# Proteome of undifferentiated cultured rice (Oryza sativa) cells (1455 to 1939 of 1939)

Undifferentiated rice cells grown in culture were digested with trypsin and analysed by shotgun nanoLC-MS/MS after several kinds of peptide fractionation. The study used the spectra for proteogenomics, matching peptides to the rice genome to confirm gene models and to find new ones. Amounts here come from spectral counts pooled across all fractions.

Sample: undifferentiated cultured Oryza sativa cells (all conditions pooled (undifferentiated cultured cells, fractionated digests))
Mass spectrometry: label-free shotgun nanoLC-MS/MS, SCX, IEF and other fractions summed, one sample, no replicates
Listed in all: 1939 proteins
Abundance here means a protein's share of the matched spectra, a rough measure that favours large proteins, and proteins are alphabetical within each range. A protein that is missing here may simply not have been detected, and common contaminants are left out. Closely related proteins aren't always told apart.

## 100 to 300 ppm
symbol,name
A0A0N7KQS7,Peptidyl-prolyl cis-trans isomerase
A3CEV3,Os12g0143150 protein
ACLA-1,ATP-citrate synthase subunit alpha chain protein 1
ACT2,Actin-2
ADF2,Actin-depolymerizing factor 2
ARP4,Actin-related protein 4
B9FQQ6,26S proteasome non-ATPase regulatory subunit 2 homolog
B9FUJ2,Uncharacterized protein
CML13,Probable calcium-binding protein CML13
CUTA1,"Protein CutA 1, chloroplastic"
ETFA,"Electron transfer flavoprotein subunit alpha, mitochondrial"
EXPB6,Expansin-B6
FACE1,CAAX prenyl protease 1 homolog
FCA,Flowering time control protein FCA
GF14B,14-3-3-like protein GF14-B
GL1-3,Very-long-chain aldehyde decarbonylase GL1-3
GNA1,Glucosamine 6-phosphate N-acetyltransferase 1
GRXS1,"Monothiol glutaredoxin-S1, mitochondrial"
ILL7,IAA-amino acid hydrolase ILR1-like 7
LEA14,Late embryogenesis abundant protein 14
LOC_Os03g01190,Probable quinone oxidoreductase
LOC_Os03g07910,"Hydrolase, carbon-nitrogen family protein, expressed"
LOC_Os03g08710,Expressed protein
LOC_Os03g14520,"Nucleotide-sensitive chloride conductance regulator family protein, expressed"
LOC_Os03g19960,RNA helicase
LOC_Os03g44520,Expressed protein
LOC_Os03g47930,Expressed protein
LOC_Os03g50450,"Atypical receptor-like kinase MARK, putative, expressed"
LOC_Os10g23100,Os10g0377400 protein
LOC_Os10g30150,Os10g0437500 protein
LOC_Os11g14430,"RNA recognition motif family protein, expressed"
LOC_Os11g14990,Expressed protein
LOC_Os11g32260,Alpha-mannosidase
LOC_Os12g10730,glutathione transferase
LOC_Os12g41390,homocysteine S-methyltransferase
LYSA,"Probable diaminopimelate decarboxylase, chloroplastic"
MCM5,DNA replication licensing factor MCM5
MSBP2,Membrane steroid-binding protein 2
MSRA2-1,Peptide methionine sulfoxide reductase A2-1
NAP1,Probable protein NAP1
NFYC4,Nuclear transcription factor Y subunit C-4
OJ1041F02.15,Matrin-type domain-containing protein
OJ1112_F09.7,acetylglutamate kinase
OJ1119_A01.6,60S ribosomal protein L28
OJ1119_B04.29,Small ribosomal subunit protein uS5
OJ1399_H05.29,SNF2 domain/helicase domain-containing protein-like
OJ1439_F07.4-1,UBX domain-containing protein
OJ1612_A04.101,isopentenyl-diphosphate Delta-isomerase
Os01g0133400,Os01g0133400 protein
Os01g0159400,Os01g0159400 protein
Os01g0254900,Os01g0254900 protein
Os01g0281400,Coatomer subunit beta-2
Os01g0337900,Dihydrolipoyl dehydrogenase
Os01g0357100,"Ferredoxin--nitrite reductase, chloroplastic"
Os01g0501000,Os01g0501000 protein
Os01g0513700,Trafficking protein particle complex subunit
Os01g0516600,Os01g0516600 protein
Os01g0600000,Os01g0600000 protein
Os01g0626300,Os01g0626300 protein
Os01g0642900,Os01g0642900 protein
Os01g0665400,Ribokinase
Os01g0708100,Glycylpeptide N-tetradecanoyltransferase
Os01g0720300,Os01g0720300 protein
Os01g0763300,Os01g0763300 protein
Os01g0839300,50S ribosomal protein L17
Os01g0844800,Os01g0844800 protein
Os02g0109100,Diphosphomevalonate decarboxylase
Os02g0116900,Os02g0116900 protein
Os02g0135800,Os02g0135800 protein
Os02g0175600,Os02g0175600 protein
Os02g0179100,5'-deoxynucleotidase
Os02g0187500,Os02g0187500 protein
Os02g0190300,Putative multidrug resistance protein
Os02g0198900,Os02g0198900 protein
Os02g0265400,Vacuolar protein sorting-associated protein 29
Os02g0282100,Os02g0282100 protein
Os02g0312700,Os02g0312700 protein
Os02g0557700,Os02g0557700 protein
Os02g0586500,Small nuclear ribonucleoprotein Sm D1
Os02g0595800,Os02g0595800 protein
Os02g0608900,Os02g0608900 protein
Os02g0634900,Proteasome subunit alpha type
Os02g0715400,Os02g0715400 protein
Os02g0722500,Os02g0722500 protein
Os02g0730500,Acidic 82 kDa protein-like
Os02g0811800,Cinnamoyl CoA reductase
Os02g0820400,Anthocyanin acyltransferase
Os03g0266100,LIM-domain protein
Os03g0295500,Os03g0295500 protein
Os03g0305600,Os03g0305600 protein
Os03g0387800,Expressed protein
Os03g0666200,Os03g0666200 protein
Os03g0724500,Os03g0724500 protein
Os03g0761500,Os03g0761500 protein
Os03g0796501,Os03g0796501 protein
Os03g0850800,Os03g0850800 protein
Os03g0851300,Os03g0851300 protein
Os04g0119400,"Pyruvate dehydrogenase E1 component subunit alpha-3, chloroplastic"
Os04g0376500,Eukaryotic translation initiation factor 3 subunit H
Os04g0398500,"Cytochrome b-c1 complex subunit Rieske, mitochondrial"
Os04g0431100,GrpE protein homolog
Os04g0435700,Os04g0435700 protein
Os04g0496400,Os04g0496400 protein
Os04g0601700,V-type proton ATPase subunit G
Os04g0665500,Os04g0665500 protein
Os04g0670000,Reticulon-like protein
Os05g0145600,Os05g0145600 protein
Os05g0151000,DNA-directed RNA polymerase subunit
Os05g0207900,Os05g0207900 protein
Os05g0255600,ATP-binding protein
Os05g0429400,Os05g0429400 protein
Os05g0430800,Amidophosphoribosyltransferase
Os05g0443800,Cell division protein FtsZ
Os05g0460200,E2 ubiquitin-conjugating enzyme
Os05g0474400,PRA1 family protein
Os05g0558900,phenylalanine--tRNA ligase
Os05g0593100,V-type proton ATPase subunit C
Os05g0594800,Os05g0594800 protein
Os06g0112200,Methylthioadenosine/S-adenosyl homocysteine nucleosidase
Os06g0211300,Os06g0211300 protein
Os06g0274000,Heat shock factor binding protein
Os06g0496000,Os06g0496000 protein
Os06g0634600,Os06g0634600 protein
Os06g0699500,L-dopachrome isomerase
Os06g0712600,Os06g0712600 protein
Os07g0158200,Os07g0158200 protein
Os07g0158400,Os07g0158400 protein
Os07g0186400,Os07g0186400 protein
Os08g0205400,Copper chaperone
Os08g0248900,Os08g0248900 protein
Os08g0299200,Os08g0299200 protein
Os08g0374000,Os08g0374000 protein
Os08g0398700,Aminopeptidase M1-B
Os08g0513300,Os08g0513300 protein
Os08g0529100,Proteasome subunit beta
Os08g0530400,Sulfite oxidase
Os08g0536000,"Pyruvate dehydrogenase E1 component subunit beta-1, mitochondrial"
Os08g0557400,acid phosphatase
Os08g0562500,Os08g0562500 protein
Os09g0110400,DNA-directed RNA polymerase II
Os09g0294000,Aspartate kinase-homoserine dehydrogenase
Os09g0462700,Os09g0462700 protein
Os09g0463700,AT hook-containing MAR-binding protein
Os09g0487500,Os09g0487500 protein
Os09g0491708,AT-hook motif nuclear-localized protein
Os09g0538800,Os09g0538800 protein
Os10g0565100,Os10g0565100 protein
Os11g0120600,Bis(5'-adenosyl)-triphosphatase
Os11g0181100,Transmembrane 9 superfamily member
Os11g0216000,Pyruvate kinase
Os12g0172500,Os12g0172500 protein
Os12g0430000,Os12g0430000 protein
Os12g0548300,Nucleoside diphosphate kinase
OSJNBa0014K14.17,OSJNBa0014K14.17 protein
OSJNBa0028I23.20,Exocyst complex component SEC5
OSJNBa0033G05.5,beta-ketoacyl-[acyl-carrier-protein] synthase III
OSJNBa0037H06.3,Aminotransferase
OSJNBa0056E06.1,"Expressed protein, 5'-partial"
OSJNBa0056L09.27,methylcrotonoyl-CoA carboxylase
OSJNBa0060A14.19,Uncharacterized protein
OSJNBa0069E14.2,YTH domain-containing family protein
OSJNBa0069E14.8,Exohydrolase
OSJNBa0085K21.52,4-hydroxyphenylpyruvate dioxygenase
OSJNBa0090E14.35,Acid phosphatase 1
OSJNBa0095C07.4,NADH dehydrogenase [ubiquinone] 1 alpha subcomplex assembly factor 3
OSJNBb0047K21.2,VOC domain-containing protein
OsJ_00022,Uncharacterized protein
OsJ_00053,NmrA-like domain-containing protein
OsJ_04571,Uncharacterized protein
OsJ_07373,RRM domain-containing protein
OsJ_09437,Small-subunit processome Utp12 domain-containing protein
OsJ_10316,Uncharacterized protein
OsJ_11242,EF-hand domain-containing protein
OsJ_11628,Acyl carrier protein
OsJ_12695,Uncharacterized protein
OsJ_12764,4Fe-4S ferredoxin-type domain-containing protein
OsJ_13054,protein-serine/threonine phosphatase
OsJ_15020,DUF4057 domain-containing protein
OsJ_16314,N-acetyltransferase domain-containing protein
OsJ_17894,RING-type E3 ubiquitin transferase
OsJ_19735,RNA polymerase sigma factor
OsJ_20076,Uncharacterized protein
OsJ_20318,"Cystathionine beta-lyase, chloroplastic"
OsJ_20585,demethylphylloquinone reductase
OsJ_21732,RRM domain-containing protein
OsJ_21832,Polyadenylate-binding protein
OsJ_22139,Uncharacterized protein
OsJ_25177,HMA domain-containing protein
OsJ_25303,Thymidylate kinase
OsJ_26414,Pectinesterase
OsJ_31710,E2 ubiquitin-conjugating enzyme
OsJ_32017,K Homology domain-containing protein
OsJ_32568,J domain-containing protein
OsJ_32887,Auxin efflux carrier component
OsJ_33523,Uncharacterized protein
OsJ_34518,phosphoserine phosphatase
OsJ_35151,KOW domain-containing protein
OsJ_36479,CTP synthase
P0410E03.23,Mak3 protein-like protein
P0412C04.26,Alpha-mannosidase
P0415A04.28-1,Ethylene-induced esterase
P0474F11.25-1,Fibrillarin
P0476H10.30-1,Copper chaperone homolog CCH
P0623A10.17-1,Translation machinery associated TMA7
P0701E03.34,"Protein TIC 22, chloroplastic"
PP2A2,Serine/threonine-protein phosphatase PP2A-2 catalytic subunit
prx58,Peroxidase
Q0IUE3,Cytochrome b-c1 complex subunit 6
Q7XPV9,Os04g0683100 protein
RAB5A,Ras-related protein Rab5A
RPA2B,Replication protein A 32 kDa subunit B
SCAMP6,Secretory carrier-associated membrane protein 6
SPS1,Probable sucrose-phosphate synthase 1
TAP46,PP2A regulatory subunit TAP46
TBP2,26S proteasome regulatory subunit 4 homolog
TFIIB,Transcription initiation factor IIB
UGLYAH,Probable (S)-ureidoglycine aminohydrolase
VPS9A,Vacuolar protein sorting-associated protein 9A
XDH,Xanthine dehydrogenase

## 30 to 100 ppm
symbol,protein
A0A0P0VMF7,ATP-dependent Clp protease proteolytic subunit
A3BUY2,RanBP2-type domain-containing protein
ALS1,"Acetolactate synthase 1, chloroplastic"
API5,Apoptosis inhibitor 5-like protein API5
ATG8A,Autophagy-related protein 8A
B1080A02.33,Exosome component 4
CKS1,Cyclin-dependent kinases regulatory subunit 1
CLPB3,"Chaperone protein ClpB3, mitochondrial"
CML18,Probable calcium-binding protein CML18
COPZ2,Coatomer subunit zeta-2
CSLD2,Cellulose synthase-like protein D2
CYN,Cyanate hydratase
DRB1,Double-stranded RNA-binding protein 1
GATB,"Glutamyl-tRNA(Gln) amidotransferase subunit B, chloroplastic/mitochondrial"
GRXS12,"Monothiol glutaredoxin-S12, chloroplastic"
Gsr1,Gibberellin-stimulated protein
HAL3,Phosphopantothenoylcysteine decarboxylase
HRL,HRL protein
IRL3,Plant intracellular Ras-group-related LRR protein 3
ISPD,"2-C-methyl-D-erythritol 4-phosphate cytidylyltransferase, chloroplastic"
LOC_Os03g05020,"PIROGI, putative, expressed"
LOC_Os03g12810,"Maf family protein, putative, expressed"
LOC_Os03g50510,Threonine dehydratase
LOC_Os03g57140,Expressed protein
LOC_Os03g59220,Cytochrome b-c1 complex subunit 7
LOC_Os10g20600,Os10g0346200 protein
LOC_Os10g28640,non-specific serine/threonine protein kinase
LOC_Os10g32820,"60S ribosomal protein L21, putative, expressed"
LOC_Os10g42250,Expressed protein
LOC_Os11g08100,Aspartic proteinase Asp1
LOC_Os11g14950,"Acetolactate synthase, small subunit, putative"
LOC_Os11g24570,"Pentatricopeptide, putative, expressed"
LOC_Os11g40510,Os11g0620100 protein
LOC_Os12g34350,Expressed protein
LOC_Os12g37910,"GDSL-like Lipase/Acylhydrolase family protein, expressed"
LOC_Os12g38110,"Importin-beta N-terminal domain containing protein, expressed"
LYP4,LysM domain-containing GPI-anchored protein LYP4
LYP6,LysM domain-containing GPI-anchored protein LYP6
NIT4,Bifunctional nitrilase/nitrile hydratase NIT4
OEP21,"Outer envelope pore protein 21, chloroplastic"
OJ1003_F05.23,"ADP,ATP carrier protein"
OJ1007_D04.22,Ras-GTPase activating protein SH3 domain-binding protein 2
OJ1122_H01.44,Quercetin 3-O-glucoside-6''-O-malonyltransferase
OJ1150_A11.19-2,Nucleic acid-binding protein
OJ1197_D06.121-2,Calreticulin interacted protein
OJ1339_F05.116,Os07g0625800 protein
OJ1371_D04.19,Vacuolar protein sorting 13C protein-like
OJ1607A12.5,Glutathione reductase
OJ1607_F09.8,Ribosome biogenesis protein NOP53
OJ1754_E06.1,Cinnamoyl-CoA reductase
OJ1754_E06.18,NEDD8-activating enzyme E1 regulatory subunit
Os01g0140100,Aspartic proteinase nepenthesin I
Os01g0224300,Os01g0224300 protein
Os01g0266000,Os01g0266000 protein
Os01g0314100,Dihydrolipoamide acetyltransferase component of pyruvate dehydrogenase complex
Os01g0363900,HASTY
Os01g0377700,NPL4-like protein
Os01g0511300,26S proteasome subunit RPN9b
Os01g0603000,Nuclear RNA binding protein
Os01g0613300,Os01g0613300 protein
Os01g0617500,Os01g0617500 protein
Os01g0635400,Os01g0635400 protein
Os01g0638000,Glycosyltransferase
Os01g0667600,GTP-binding protein Rab11b
Os01g0722800,4-hydroxy-4-methyl-2-oxoglutarate aldolase
Os01g0739700,"glucan endo-1,3-beta-D-glucosidase"
Os01g0749400,"alpha,alpha-trehalose-phosphate synthase (UDP-forming)"
Os01g0754500,Calcium-binding protein
Os01g0793200,Os01g0793200 protein
Os01g0818300,Os01g0818300 protein
Os01g0885000,Os01g0885000 protein
Os01g0897200,Os01g0897200 protein
Os01g0942900,Os01g0942900 protein
Os02g0101100,Os02g0101100 protein
Os02g0161200,Zinc finger CCCH domain-containing protein 13
Os02g0227200,Early nodulin
Os02g0285300,Os02g0285300 protein
Os02g0550700,Protein ECERIFERUM 7
Os02g0580500,Prohibitin
Os02g0668400,Os02g0668400 protein
Os02g0690200,Os02g0690200 protein
Os02g0697600,26S proteosome regulatory subunit-like
Os02g0723300,Os02g0723300 protein
Os02g0732500,ADP-ribosylation factor
Os02g0771700,"glucan endo-1,3-beta-D-glucosidase"
Os02g0803200,Small ribosomal subunit protein uS15c
Os02g0819700,Os02g0819700 protein
Os02g0822800,Os02g0822800 protein
Os02g0832600,Os02g0832600 protein
Os02g0833300,Os02g0833300 protein
Os03g0158200,DEAD-box ATP-dependent RNA helicase 38
Os03g0172100,Os03g0172100 protein
Os03g0283200,Protein IN2-1 homolog A
Os03g0336500,Os03g0336500 protein
Os03g0355800,diphthine methyl ester synthase
Os03g0405500,Probable nucleoredoxin 1-1
Os03g0586800,Lysine--tRNA ligase
Os03g0610650,Serpin-ZXA
Os03g0626200,Os03g0626200 protein
Os03g0685500,Os03g0685500 protein
Os03g0685600,Os03g0685600 protein
Os03g0709000,"Glutathione S-transferase 3, mitochondrial"
Os03g0733400,Zinc finger BED domain-containing protein RICESLEEPER 2
Os03g0762400,Peroxidase
Os04g0136700,Os04g0136700 protein
Os04g0181100,Os04g0181100 protein
Os04g0310500,Os04g0310500 protein
Os04g0438700,Zinc finger CCCH domain-containing protein 28
Os04g0465300,OSJNBa0060P14.17 protein
Os04g0501600,Os04g0501600 protein
Os04g0530600,"Thioredoxin M2, chloroplastic"
Os04g0564600,OSJNBa0017B10.6 protein
Os04g0598000,OSJNba0093F12.14 protein
Os04g0599900,OSJNBa0083N12.8 protein
Os04g0692900,Os04g0692900 protein
Os05g0105000,methionine S-methyltransferase
Os05g0188500,Cohesin subunit SA-3
Os05g0403000,Os05g0403000 protein
Os05g0438800,Actin
Os05g0494200,Cysteine proteinase inhibitor 2
Os05g0555800,Os05g0555800 protein
Os05g0557800,Large ribosomal subunit protein bL21m
Os05g0558400,Branched-chain-amino-acid aminotransferase
Os05g0562300,Os05g0562300 protein
Os05g0593200,Os05g0593200 protein
Os06g0128300,Mitochondrial half-ABC transporter
Os06g0130500,Peptidyl-prolyl cis-trans isomerase
Os06g0210500,Os06g0210500 protein
Os06g0219600,Os06g0219600 protein
Os06g0319700,Os06g0319700 protein
Os06g0320700,Selenoprotein O
Os06g0546500,Peroxidase
Os06g0563300,Serine/threonine protein phosphatase 2A 55 kDa regulatory subunit B alpha isoform
Os06g0666600,Glyceraldehyde-3-phosphate dehydrogenase
Os06g0696400,Xyloglucan endotransglucosylase/hydrolase
Os07g0160600,Os07g0160600 protein
Os07g0191700,Os07g0191700 protein
Os07g0544900,Large ribosomal subunit protein bL28m
Os07g0546100,Os07g0546100 protein
Os07g0549800,Os07g0549800 protein
Os07g0572900,40S RIBOSOMAL PROTEIN S13
Os07g0578600,5-formyltetrahydrofolate cyclo-ligase
Os07g0585800,"NADH dehydrogenase [ubiquinone] iron-sulfur protein 4, mitochondrial"
Os07g0615800,DNA-directed RNA polymerase subunit
Os07g0620200,Os07g0620200 protein
Os07g0632700,Os07g0632700 protein
Os07g0634600,Pectin acetylesterase
Os07g0659500,Condensin-1 complex subunit CAP-D2
Os07g0669100,Xylose isomerase
Os07g0687500,Os07g0687500 protein
Os08g0117200,Small ribosomal subunit protein uS15z
Os08g0135900,Tryptophan synthase
Os08g0138600,Os08g0138600 protein
Os08g0500900,"Phosphoribosylglycinamide formyltransferase, chloroplastic"
Os08g0502800,Os08g0502800 protein
Os08g0554900,Transmembrane 9 superfamily member
Os08g0567200,Os08g0567200 protein
Os09g0277800,"Enoyl-[acyl-carrier-protein] reductase [NADH] 2, chloroplastic"
Os09g0280600,Meiotic nuclear division protein 1 homolog
Os09g0315700,phosphoenolpyruvate carboxylase
Os09g0481400,Caffeoyl-CoA O-methyltransferase
Os09g0505800,Uridine kinase
Os09g0533100,Pantothenate kinase 2
Os09g0551600,HMG type nucleosome/chromatin assembly factor
Os10g0124000,H/ACA ribonucleoprotein complex subunit 2
Os10g0476000,Os10g0476000 protein
Os10g0503700,DEAD-box ATP-dependent RNA helicase 12
Os11g0546000,Os11g0546000 protein
Os12g0125400,Homoserine dehydrogenase
Os12g0129400,Os12g0129400 protein
Os12g0145100,Os12g0145100 protein
Os12g0156400,Os12g0156400 protein
Os12g0173400,Os12g0173400 protein
Os12g0538900,Os12g0538900 protein
Os12g0548200,Os12g0548200 protein
Os12g0563500,Os12g0563500 protein
Os12g0631800,Os12g0631800 protein
OSJNBa0026O12.1,EF-hand domain-containing protein
OSJNBa0028F23.7,Mitochondrial Rho GTPase
OSJNBa0032G11.15,Exoribonuclease
OSJNBa0043L24.9,OSJNBa0043L24.9 protein
OSJNBa0050M22.6,Glycosyl hydrolase family 95 N-terminal domain-containing protein
OSJNBa0063J18.2,RAN binding protein
OSJNBa0095N06.12,VPS37 C-terminal domain-containing protein
OSJNBb0004M10.9,Uncharacterized protein
OSJNBb0008G24.9,Bifunctional aspartate aminotransferase and glutamate/aspartate-prephenate aminotransferase
OSJNBb0027B08.3,Coat protein complex II (COPII) component
OSJNBb0041J20.7,DNA-directed RNA polymerase subunit beta
OSJNBb0063G05.12,60S ribosomal protein L18a
OSJNBb0070O09.4,Os03g0681900 protein
OSJNBb0099P06.8,PRP8 protein
OSJNBb0122C16.5,WD G-beta repeat protein
OsJ_00365,Uncharacterized protein
OsJ_00434,Uncharacterized protein
OsJ_01170,Protein kinase domain-containing protein
OsJ_02391,CBS domain-containing protein
OsJ_02456,Btz domain-containing protein
OsJ_04178,"6,7-dimethyl-8-ribityllumazine synthase"
OsJ_04369,Enoyl reductase (ER) domain-containing protein
OsJ_04743,RRM domain-containing protein
OsJ_05377,Uncharacterized protein
OsJ_06236,Isochorismatase hydrolase-like
OsJ_06877,Uncharacterized protein
OsJ_06940,quinol--cytochrome-c reductase
OsJ_08134,Trafficking protein particle complex subunit 11
OsJ_09142,AP-2 complex subunit alpha
OsJ_09758,Uncharacterized protein
OsJ_09979,Trehalose 6-phosphate phosphatase
OsJ_10112,Amino acid transporter transmembrane domain-containing protein
OsJ_10175,phosphoenolpyruvate carboxykinase (ATP)
OsJ_10883,Mitochondrial fission 1 protein
OsJ_11186,beta-ketoacyl-[acyl-carrier-protein] synthase I
OsJ_12391,SWI/SNF complex subunit SWI3D
OsJ_12867,Uncharacterized protein
OsJ_13497,OSJNBa0068L06.9 protein
OsJ_13542,RanBP2-type domain-containing protein
OsJ_15868,Uncharacterized protein
OsJ_17341,Uncharacterized protein
OsJ_17961,Uncharacterized protein
OsJ_18479,"1-(5-phosphoribosyl)-5-[(5-phosphoribosylamino)methylideneamino] imidazole-4-carboxamide isomerase HISN3, chloroplastic"
OsJ_18837,HECT-type E3 ubiquitin transferase
OsJ_19783,Structural maintenance of chromosomes protein 5
OsJ_19789,H15 domain-containing protein
OsJ_20044,phosphopyruvate hydratase
OsJ_20538,Transcription elongation factor SPT5
OsJ_25328,Uncharacterized protein
OsJ_25349,"NADH dehydrogenase [ubiquinone] flavoprotein 1, mitochondrial"
OsJ_25432,Uncharacterized protein
OsJ_25454,Ubiquitin carboxyl-terminal hydrolase
OsJ_25959,Mediator of RNA polymerase II transcription subunit 21
OsJ_28255,Protein-L-isoaspartate O-methyltransferase
OsJ_28520,Uncharacterized protein
OsJ_29131,OCRE domain-containing protein
OsJ_30905,V-type proton ATPase subunit a
OsJ_30936,UBC core domain-containing protein
OsJ_31135,Myosin heavy chain
OsJ_32170,Cytochrome b5 heme-binding domain-containing protein
OsJ_33355,Carboxypeptidase
OsJ_34549,RRM domain-containing protein
OsJ_34550,1-acylglycerol-3-phosphate O-acyltransferase
OsJ_35345,Nucleolar protein 6
OsJ_36349,shikimate dehydrogenase (NADP(+))
OsJ_36504,DNA-directed RNA polymerase subunit
OsJ_36535,BAT2 N-terminal domain-containing protein
P0028E10.18,Os01g0168300 protein
P0461F06.11-1,Dioscorin class A
P0479H10.9,fructokinase
P0571D04.124,EBNA1-binding protein homolog Ebp2p
P0618H09.1,Os07g0674200 protein
P0692C11.36-1,Os01g0707300 protein
PEX11-5,Peroxisomal membrane protein 11-5
PRMT1,Protein arginine N-methyltransferase 1
RAC5,Rac-like GTP-binding protein 5
RAN1,GTP-binding nuclear protein Ran-1
RASI,Alpha-amylase/subtilisin inhibitor
RF2a,Transcription factor RF2a
ROMT-15,Tricin synthase 1
RPA3,Replication protein A 14 kDa subunit
rpl5,Large ribosomal subunit protein uL5m
SDH5,"Succinate dehydrogenase subunit 5, mitochondrial"
SPP1,Probable sucrose-phosphatase 1
SPP2,Signal peptide peptidase 2
STT3B,Dolichyl-diphosphooligosaccharide--protein glycosyltransferase subunit STT3B
TON1,Tonneau 1
TOR,Serine/threonine-protein kinase TOR
USP,UDP-sugar pyrophosphorylase